Title: EPN3 – Epsin 3 in Gallus gallus

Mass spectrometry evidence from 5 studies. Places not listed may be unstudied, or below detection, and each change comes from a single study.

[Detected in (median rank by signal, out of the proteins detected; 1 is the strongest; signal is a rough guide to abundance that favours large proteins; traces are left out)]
bursa of Fabricius (Gallus gallus with Reticuloendotheliosis virus)	no. 2300 of 5600 (1 study)
brain	no. 3000 of 6300 (1 study)
liver	no. 3000 of 5300 (1 study)
DT40 cells	no. 2700 of 4100 (1 study)

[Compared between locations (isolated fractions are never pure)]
migrasomes (collagen) vs cell body, in Gallus gallus embryo cells: 2.1× lower (n=3)
migrasomes (trypsin) vs cell body, in Gallus gallus embryo cells: 2× lower (n=2)